Eps8l2, Epidermal growth factor receptor kinase substrate 8-like protein 2, Mus musculus

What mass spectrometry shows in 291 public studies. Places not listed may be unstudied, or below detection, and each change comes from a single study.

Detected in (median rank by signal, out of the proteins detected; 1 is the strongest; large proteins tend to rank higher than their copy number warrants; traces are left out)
  cortical GFP-negative cells  #190 of 4700 (1 study)
  podocytes  #540 of 7400 (1 study)
  MH22a cells  #530 of 6300 (1 study)
  hepatoma cells  #630 of 8600 (1 study)
  intestine  #600 of 7600 (3 studies, 260 to 1100)
  tear fluid  #300 of 1300 (2 studies, 190 to 400)
  ileum  #690 of 6100 (1 study)
  jejunum  #790 of 5400 (3 studies, 750 to 970)
  iKras PDAC cells  #810 of 5100 (1 study)
  feces (microbial community with Mus musculus)  #310 of 750 (1 study)
  lung fibroblasts  #960 of 7100 (1 study)
  saliva  #610 of 2700 (1 study)
  AML12 cells  #750 of 4100 (3 studies, 720 to 1100)
  gastric epithelial cells  #800 of 4400 (1 study)
  LM3 cells  #970 of 5800 (1 study)
  proximal colon  #1000 of 5900 (1 study)
  Hepa 1-6 cells  #1000 of 6100 (2 studies, 790 to 1300)
  pancreatic epithelial cells  #1000 of 5400 (1 study)
  small intestine  #1100 of 6000 (2 studies, 690 to 1500)
  stomach  #1200 of 7700 (3 studies, 1200 to 2000)
  pancreatic cancer cells  #1200 of 7100 (1 study)
  cecum  #940 of 4200 (1 study)
  paw skin  #1200 of 6900 (2 studies, 1100 to 1300)
  lung  #1100 of 5400 (20 studies, middle half 800 to 1300)
  primary hepatocytes  #1000 of 4900 (2 studies, 1000 to 1100)
  mammary tumor cells  #780 of 2800 (2 studies, 410 to 1100)
  intestinal organoids  #1000 of 4600 (3 studies, 510 to 1100)
  kidney  #1100 of 5100 (26 studies, middle half 940 to 1400)
  cornea  #480 of 1000 (2 studies, 470 to 480)
  kidney medullary cells  #980 of 4200 (1 study)
  forebrain  #1300 of 7600 (1 study)
  cerebellum  #1200 of 5500 (9 studies, middle half 1100 to 1400)
  distal colon  #1200 of 6000 (1 study)
  colon epithelium (Mus musculus with Citrobacter rodentium)  #1300 of 6300 (1 study)
  small intestine epithelium  #1100 of 4200 (2 studies, 800 to 1400)
  small cell lung cancer cells  #1300 of 5700 (1 study)
  colon epithelial cells  #1200 of 4700 (5 studies, 500 to 2100)
  E0771 cells  #1400 of 6000 (1 study)
  reprogrammed hepatocytes  #1100 of 3800 (1 study)
  renal proximal tubule cells  #820 of 2000 (1 study)
  intestinal crypts  #1100 of 3800 (2 studies, 850 to 1400)
  brain endothelial cells  #1200 of 4300 (5 studies, 950 to 1600)
  cornea (Mus musculus with Homo sapiens)  #550 of 830 (1 study)
  kidney tubules  #1500 of 6100 (2 studies, 1500 to 1600)
  MIN6 cells  #1800 of 8300 (1 study)
  pancreatic islets  #1500 of 5900 (5 studies, 1100 to 1700)
  colonic mucus  #770 of 1500 (1 study)
  hepatocytes  #1500 of 5300 (4 studies, 1300 to 3800)
  large intestine  #1800 of 7300 (1 study)
  ML-1 cells  #1800 of 7000 (1 study)
  liver  #1500 of 5100 (79 studies, middle half 1200 to 1700)
  NIH-3T3 cells  #1400 of 4400 (4 studies, 1300 to 2300)
  intestinal epithelial cells  #1900 of 7300 (1 study)
  pancreatic cancer organoids  #1600 of 5100 (1 study)
  kidney cortex  #940 of 1700 (2 studies, 910 to 980)
  glomerulus  #1700 of 5100 (4 studies, 1200 to 3200)
  muscle  #1500 of 3500 (1 study)
  forepaw  #1500 of 3500 (1 study)
  CT26 cells  #1200 of 2100 (1 study)
  mIMCD-3 cells  #1800 of 5100 (2 studies, 1800 to 1900)
  Purkinje cells  #1300 of 2600 (1 study)
  pancreas  #2300 of 7400 (2 studies, 1900 to 2600)
  cortical thymic epithelial cells  #1400 of 2900 (1 study)
  Paneth cells (Mus musculus with Salmonella enterica)  #1800 of 4600 (1 study)
  Paneth cells  #1800 of 4600 (1 study)
  submandibular gland  #1700 of 3900 (1 study)
  colon (Mus musculus with Citrobacter rodentium)  #1900 of 4700 (1 study)
  alveolar type 2 cells  #1800 of 3700 (1 study)
  glomeruli  #2900 of 9700 (1 study)
  CLU177 cells  #1900 of 4100 (1 study)
  lung tumor  #2300 of 5500 (1 study)
  kidney (Mus musculus with Mouse kidney parvovirus)  #1400 of 2100 (1 study)
  skin  #1600 of 2600 (3 studies, 1100 to 1800)
  colon  #2100 of 3900 (9 studies, middle half 1500 to 2200)
  aortic root  #1600 of 2400 (1 study)
  sublingual gland  #2100 of 3900 (1 study)
  embryonic fibroblasts  #2700 of 6400 (12 studies, middle half 1600 to 4000)
  cortex  #2800 of 6700 (1 study)
  calvarial osteoblasts  #2500 of 4800 (1 study)
  back skin  #2200 of 3600 (1 study)
  C2C12 cells  #3200 of 7200 (1 study)
  glomerular endothelial cells  #2400 of 4000 (1 study)
  thalamus  #3600 of 8800 (1 study)
  blastocyst  #2600 of 4300 (2 studies, 2400 to 2800)
  nucleus pulposus  #2600 of 4300 (1 study)
  gastruloids  #2800 of 5000 (1 study)
  thoracic aorta  #3600 of 7900 (1 study)
  Pfa1 cells  #2600 of 4100 (1 study)
  lung adenocarcinoma cells  #3000 of 5500 (1 study)
  heart  #2900 of 5100 (2 studies, 1800 to 4000)
  hippocampus  #2800 of 4500 (5 studies, 390 to 5000)
  CGR8 cells  #3200 of 6000 (1 study)
  hypothalamus  #3200 of 6000 (1 study)
  brain  #3500 of 6700 (15 studies, middle half 2800 to 4000)
  LLC cells  #3300 of 5500 (1 study)
  embryonic stem cells  #3200 of 5000 (3 studies, 2000 to 4200)
  kidney glomerulus  #4300 of 8800 (1 study)
  thymus  #4200 of 8000 (1 study)
  epididymal white adipose tissue  #3900 of 6700 (2 studies, 3400 to 4500)
  Ba/F3 cells  #3700 of 5700 (1 study)
  gonadal adipose tissue  #3900 of 6400 (1 study)
  cerebral cortex  #4000 of 6800 (5 studies, 3500 to 5800)
  tenocytes  #3900 of 6200 (1 study)
  striatum  #4400 of 7700 (2 studies, 3600 to 5100)
  CD8+ T cells  #4900 of 7700 (1 study)
  BV-2 cells  #5400 of 8100 (1 study)

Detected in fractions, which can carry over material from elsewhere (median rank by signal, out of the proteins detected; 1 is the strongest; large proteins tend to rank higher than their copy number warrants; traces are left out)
  intestinal organoids, mitochondria  #290 of 2700 (1 study)
  liver, extracellular matrix  #300 of 2800 (1 study)
  9091 pancreatic cancer cells, culture medium  #670 of 2700 (1 study)
  iKras PDAC cells, RNA-bound proteins (OOPS interface)  #630 of 2200 (1 study)
  iKras PDAC cells, OOPS organic phase  #740 of 2600 (1 study)
  liver, post-nuclear supernatant  #960 of 3800 (1 study)
  liver, cytoplasm  #1300 of 6600 (1 study)
  lung, nuclear extract  #1500 of 7400 (1 study)
  kidney, nuclear extract  #1500 of 7200 (1 study)
  brain microvessels, microvascular fragments  #1900 of 9100 (1 study)
  liver, nuclear extract  #1900 of 6500 (1 study)

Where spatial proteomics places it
  cytoplasm  liver

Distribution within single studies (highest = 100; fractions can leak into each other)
  kidney 100, liver 73, brain 30
  kidney 100, liver 70, brain 25
  small intestine 100, kidney 86, liver 69, stomach 67, down to subcutaneous white adipose tissue 11
  paw skin 100, sciatic nerve 5, dorsal root ganglion 5
  cerebellum 100, striatum 13, frontal cortex 12, septum 11, down to olfactory bulb 3
  fractions of 4T1 cells: large extracellular vesicles 100, small extracellular vesicles 79, 2800 g pellet 57, blebbisomes 45, down to motile vesicles 41

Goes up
  blastocysts from C57BL/6J female x PWK/PhJ male mice, cultured in vitro from 8-cell embryos vs full-grown oocytes of C57BL/6J female mice | blastocyst vs full-grown oocyte | quantified only in Blastocyst (n=2)
  single pre-implantation mouse embryos | mTOR inhibitor (5 days) vs normal E4.5 | 2.4x (n=4)
  brain of C57BL/6J mice | 4 weeks vs 1 week of age | 7.7x (n=9)
  immortalized mouse embryonic fibroblasts | Clpp knockout vs control, both with non-targeting siRNA | quantified only in CLPP KO (n=3)
  immortalized mouse embryonic fibroblasts | Clpp knockout plus Lonp1 knockdown vs control | quantified only in CLPP KO + LONP1 KD (n=3)
  mini-gut organoids grown from mouse Lgr5+ intestinal stem cells in Matrigel | differentiated enterocyte-like state (Wnt inhibition with IWP-2) vs crypt-like state (Wnt stimulation with CHIR99021) | 2.2x (n=3)
  mini-gut organoids grown in Matrigel from mouse Lgr5+ intestinal stem cells | differentiated (Wnt inhibition, IWP-2) vs crypt-like (Wnt stimulation, CHIR99021) | 2.2x (n=3)
  liver of mice | liver-specific Lonp1 knockout vs wild type | 1.6x (n=3)
  cytoplasmic fraction of livers from 3-month-old C57BL/6 mice | hepatocyte-specific Atg7 knockout vs control | 1.9x
  mouse embryonic fibroblast (MEF) cells | osmotic stress (sucrose 450 mosm/L, 24 h) vs control medium, both Bpgm knockdown | 6.3x (n=5)
  primary hepatocytes isolated from liver of adult male C57BL/6NTac mice and 2D-cultured vs liver of adult male C57BL/6NTac mice | 24 h 2D culture of primary hepatocytes vs whole liver | 1.6x (n=8)

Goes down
  secreted proteins in concentrated culture supernatant of mouse 9091 pancreatic cancer cells | trametinib plus nintedanib (7 days) vs untreated | 1.9x (n=3)
  C2C12 mouse myoblast cells | Zbed6 knockout vs wild type | 2x
  C2C12 mouse myoblast cell lysates | Igf2 GGCT motif deletion vs wild type | 1.6x
  EpCAM+ colonic epithelial cells sorted from distal colon of C57BL/6 mice | wild-type C. rodentium-attached cells (6 dpi) vs uninfected | 2.2x (n=3)
  EpCAM+ colonic epithelial cells sorted from distal colon of C57BL/6 mice | CRM12 C. rodentium-attached cells (6 dpi) vs uninfected | 2.5x (n=3)
  mouse embryonic fibroblasts and early iPSC colonies during reprogramming with Yamanaka factors | CYLD-deficient vs wild-type, day 3 of reprogramming | quantified only in WT day 3 (n=3)
  mouse embryonic stem cells (E14TG2a) differentiated towards epiblast-like cells | 72 h of epiblast-like cell induction vs untreated | 1.6x (n=4)
  mouse E14Tg2a embryonic stem cells | serum/LIF steady state vs 2iL ground state | 2.3x (n=3)
  mouse E14Tg2a embryonic stem cells | epiblast-like stem cells (72 h) vs 2iL ground state | 1.8x (n=3)
  mouse E14Tg2a embryonic stem cells | 2iL to serum/LIF for 3 days vs 2iL | quantified only in 2iL ground state (n=3)
  epiblast-like cells differentiated for 48 h from mouse J1 embryonic stem cells vs naive mouse J1 embryonic stem cells cultured in 2i/LIF | epiblast-like cells (48 h differentiation) vs naive embryonic stem cells, both wild type | 2.6x (n=3)
  mouse embryonic stem cell-derived gastruloids | 72 h vs 0 h | 2.4x (n=3)
  mouse embryonic stem cell-derived gastruloids | 96 h vs 0 h | 1.7x (n=3)
  mouse embryonic stem cell-derived gastruloids | 120 h vs 0 h | 2.1x (n=3)
  conditioned medium (secretome) of cultured wild-type mouse hepatocytes | TGFB1 vs untreated, in wild-type hepatocytes | 2x (n=4)
  RNA-crosslinked protein interface fraction (OOPS) of mouse iKras pancreatic ductal adenocarcinoma cells | Kras G12D induction (doxycycline 24 h) vs uninduced | 2.1x (n=6)
  organic phase (non-RNA-bound) protein fraction (OOPS) of mouse iKras pancreatic ductal adenocarcinoma cells | Kras G12D induction (doxycycline 24 h) vs uninduced | 1.6x (n=8)
  intestinal epithelial cells isolated from the colon of mice | wild-type Citrobacter rodentium infection vs uninfected | 1.7x (n=2)
  cultured mouse keratinocytes co-cultured with dermal fibroblasts | Foxn1 overexpression vs GFP control, both in normoxia | 1.7x
  kidney of adult mice | unilateral ureteral obstruction vs sham operation | 3.9x (n=5)
  mitochondria isolated from liver of adult C3H/HeJ mice | DEN-induced tumor vs saline-treated liver | 1.7x (n=8)
  liver of male C57BL/6 mice | CCl4 vs olive oil control | 1.5x (n=3)
  ultrapure mitochondria isolated from liver of adult male C57BL/6N mice on a chow diet | IMT vs vehicle, both on a chow diet | 1.8x (n=3)
  lung tissue of mice | bleomycin vs saline, in Vcan heterozygous mice | 2.4x (n=3)
  lung of adult C57BL/6J mice | bleomycin (21 days) vs PBS, in wild type | 1.3x (n=3)
  mouse MH22a hepatoma cells | tirapazamine-resistant subline (kept in 5 µM tirapazamine) vs parental line | 1.4x (n=3)
  mouse NIH-3T3 fibroblasts | valinomycin with oleic acid vs valinomycin alone | 4.2x (n=3)
  sorted male germ cells from mouse testis | round spermatids vs late diplotene spermatocytes | 1.6x (n=3)
  tears of adult female mice | corneal abrasion (18 h) vs basal, in Pax6+/+ mice | 2.1x (n=5)
  tears of adult female mice | corneal abrasion (18 h) vs basal, in Pax6+/- mutant mice | 2.2x (n=5)
  tears of adult male mice | corneal abrasion (18 h) vs basal, in Pax6+/+ mice | 1.9x (n=5)
  tears of adult male mice | corneal abrasion (18 h) vs basal, in Pax6+/- mutant mice | 2.3x (n=5)

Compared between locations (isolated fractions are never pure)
  extracellular vesicles from mouse 4T1 breast cancer cells | MoVes vs small EVs | 1.6x lower (n=3)
  extracellular vesicles from mouse 4T1 breast cancer cells | MoVes vs large EVs | 2.6x lower (n=3)
  Mus musculus | isolated brain endothelial cells vs full brain tissue | 3.6x higher (n=4)
  Mus musculus synaptic membranes | cerebellum vs hippocampus, males | 3.5x lower (n=4)
  Mus musculus | cerebellum vs frontal cortex | 8.5x higher (n=8)
  Mus musculus | distal vs proximal colon epithelium | 2.1x lower (n=4)
  Mus musculus | kidney vs brain | 3.3x higher (n=2)
  Mus musculus | kidney vs brain | 3.9x higher (n=2)
  Mus musculus nuclear extract | kidney vs liver, ZT7 | 1.6x higher (n=3)
  Mus musculus | Lgr5-high cells vs Lgr5-low cells | 1.7x lower (n=12)
  Mus musculus | liver vs brain | 2.8x higher (n=2)
  Mus musculus nuclear extract | lung vs liver, ZT10 | 1.8x higher (n=3)
  Mus musculus | mesangial cells vs endothelial cells | quantified only in endothelial (n=5)

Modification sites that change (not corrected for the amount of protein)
  S204 phosphorylation (Q99K30): Erk1-knockout, Erk2-null mouse embryonic stem cells expressing analogue-sensitive Erk2 Q103A and inducible cRAF-ErT2 | 4OHT induction of cRAF-ErT2 (2 h) vs non-induced, both with DMSO | 1.7x higher (n=3)
  S204 phosphorylation (Q99K30): Erk1-knockout, Erk2-null mouse embryonic stem cells expressing analogue-sensitive Erk2 Q103A and inducible cRAF-ErT2 | 1-NM-PP1 vs DMSO pretreatment, both with 4OHT induction | 1.4x lower (n=3)
  S204 phosphorylation (Q99K30): liver of mice | long-acting glucagon analogue vs vehicle, wild type on high-fat diet | 2.3x lower (n=4)
  S204 phosphorylation (Q99K30): mouse NIH3T3 cell clones stably expressing human Erk1 | BVD-523 vs no inhibitor, Erk1 R84S, day 3 | 2.9x lower (n=3)
  S204 phosphorylation (Q99K30): mouse NMuMG mammary epithelial cells stably expressing the indicated construct | Fgfr2 lacking exon 18 overexpression vs GFP | quantified only in GFP control (n=4)
  S217 phosphorylation (Q99K30): Erk1-knockout, Erk2-null mouse embryonic stem cells expressing analogue-sensitive Erk2 Q103A and inducible cRAF-ErT2 | 4OHT induction of cRAF-ErT2 (2 h) vs non-induced, both with DMSO | 1.3x higher (n=3)
  S217 phosphorylation (Q99K30): Erk1-knockout, Erk2-null mouse embryonic stem cells expressing analogue-sensitive Erk2 Q103A and inducible cRAF-ErT2 | 1-NM-PP1 vs DMSO pretreatment, both with 4OHT induction | 1.4x lower (n=3)
  S242 phosphorylation (Q99K30): liver of mice | long-acting glucagon analogue vs vehicle, chow diet | 3.8x higher (n=4)
  S242 phosphorylation (Q99K30): quiescent primary lung fibroblasts from mice, grown to confluence in culture | 450 mOsm/l medium vs 350 mOsm/l control, both at 37 °C | 1.9x higher (n=2)
  S242 phosphorylation (Q99K30): quiescent primary lung fibroblasts from mice, grown to confluence in culture | 32 °C vs 37 °C, both in 350 mOsm/l medium | 2.2x lower (n=2)
  S242 phosphorylation (Q99K30): mouse NMuMG mammary epithelial cells stably expressing the indicated construct | full-length Fgfr2 overexpression vs GFP | 2.3x lower (n=4)
  S242 phosphorylation (Q99K30): mouse NMuMG mammary epithelial cells stably expressing the indicated construct | Fgfr2 lacking exon 18 overexpression vs GFP | 3.9x lower (n=4)
  S242 phosphorylation (Q99K30): mouse NMuMG mammary epithelial cells stably expressing the indicated construct | Fgfr2 lacking exon 18 fused to Bicc1 vs full-length Fgfr2 fused to Bicc1 | 1.8x lower (n=3)
  S458 phosphorylation (Q99K30): Erk1-knockout, Erk2-null mouse embryonic stem cells expressing analogue-sensitive Erk2 Q103A and inducible cRAF-ErT2 | 4OHT induction of cRAF-ErT2 (2 h) vs non-induced, both with DMSO | 1.5x higher (n=3)
  S458 phosphorylation (Q99K30): mouse NMuMG mammary epithelial cells stably expressing the indicated construct | Fgfr2 lacking exon 18 overexpression vs GFP | quantified only in GFP control (n=4)
  S462 phosphorylation (Q99K30): quiescent primary lung fibroblasts from mice, grown to confluence in culture | 450 mOsm/l medium vs 350 mOsm/l control, both at 37 °C | 1.6x higher (n=2)
  S462 phosphorylation (Q99K30): mouse NMuMG mammary epithelial cells stably expressing the indicated construct | Fgfr2 lacking exon 18 overexpression vs GFP | quantified only in GFP control (n=4)
  S573 phosphorylation (Q99K30): mouse NMuMG mammary epithelial cells stably expressing the indicated construct | full-length Fgfr2 overexpression vs GFP | 2.1x lower (n=4)
  S573 phosphorylation (Q99K30): mouse NMuMG mammary epithelial cells stably expressing the indicated construct | Fgfr2 lacking exon 18 overexpression vs GFP | 3.1x lower (n=4)
  S573 phosphorylation (Q99K30): mouse NMuMG mammary epithelial cells stably expressing the indicated construct | Fgfr2 lacking exon 18 fused to Bicc1 vs full-length Fgfr2 fused to Bicc1 | 1.5x lower (n=3)
  S720 phosphorylation (Q99K30): liver of mice | long-acting glucagon analogue vs vehicle, chow diet | 2.7x higher (n=4)
  S720 phosphorylation (Q99K30): mouse mammary tumour cells with a conditional p38a (Mapk14) allele, SILAC-labelled cultures, phosphopeptide-enriched | p38a deletion (4-hydroxytamoxifen) vs ethanol vehicle | 2.2x higher (n=7)
  S720 phosphorylation (Q99K30): mouse NMuMG mammary epithelial cells stably expressing the indicated construct | full-length Fgfr2 overexpression vs GFP | 2.3x lower (n=4)